**CPNE3 (Copine 3), Equus caballus [A0A3Q2LMR5]**

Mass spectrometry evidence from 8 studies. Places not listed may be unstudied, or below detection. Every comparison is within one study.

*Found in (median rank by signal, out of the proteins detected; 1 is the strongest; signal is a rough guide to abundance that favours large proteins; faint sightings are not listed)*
endometrium | #460 of 2000 (1 study)
dental pulp | #310 of 880 (1 study)
right ventricle | #810 of 4600 (1 study)
common digital extensor tendon | #760 of 3800 (1 study)
superficial digital flexor tendon | #830 of 4600 (1 study)
myofibroblasts | #730 of 3200 (1 study)
left atrium | #730 of 3100 (3 studies, 390 to 930)
right atrium | #850 of 3900 (2 studies, 820 to 880)
deep digital flexor tendon | #880 of 3900 (1 study)
left ventricle | #1000 of 3600 (2 studies, 800 to 1200)
articular cartilage | #1100 of 3000 (1 study)